**CHLRE_09g416800v5 (Uncharacterized protein), Chlamydomonas reinhardtii**

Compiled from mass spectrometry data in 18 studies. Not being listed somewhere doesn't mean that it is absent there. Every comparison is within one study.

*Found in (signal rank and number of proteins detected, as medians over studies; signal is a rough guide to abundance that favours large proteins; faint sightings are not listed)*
- cultured cells	rank 920 of 2700 (16 studies, middle half 810 to 1100)

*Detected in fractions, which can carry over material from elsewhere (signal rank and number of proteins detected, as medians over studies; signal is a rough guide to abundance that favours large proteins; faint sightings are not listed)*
- chloroplasts, thylakoid membranes	rank 110 of 380 (1 study)
- cultured cells, thylakoids	rank 430 of 2200 (1 study)